Title: Pseudomonas aeruginosa UspA domain-containing protein (PA14_21220)

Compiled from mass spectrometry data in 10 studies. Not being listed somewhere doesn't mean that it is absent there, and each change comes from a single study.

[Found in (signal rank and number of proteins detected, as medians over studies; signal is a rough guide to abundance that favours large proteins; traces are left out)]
cultured cells  #54 of 2500 (8 studies, middle half 42 to 130)
pellicle biofilm  #1200 of 1800 (1 study)

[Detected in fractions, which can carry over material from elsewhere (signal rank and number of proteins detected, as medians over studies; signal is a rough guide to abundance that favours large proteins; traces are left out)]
cultured cells, polyphosphate granule-enriched pellet  #210 of 720 (1 study)

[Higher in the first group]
Pseudomonas aeruginosa PA14 cultures | SsoPox W263I lactonase vs inactive SsoPox 5A8 | 1.6x (n=4)
Pseudomonas aeruginosa PA14 cultures | SsoPox W263I plus GcL lactonases vs inactive SsoPox 5A8 | 1.7x (n=4)

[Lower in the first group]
Pseudomonas aeruginosa UCBPP-PA14 cells in MOPS minimal medium | nutrient-replete growth vs 48 h nitrogen starvation | 15x (n=4)
Pseudomonas aeruginosa PA14 liquid cultures | 3 h vs 1 h of growth | 3.9x (n=4)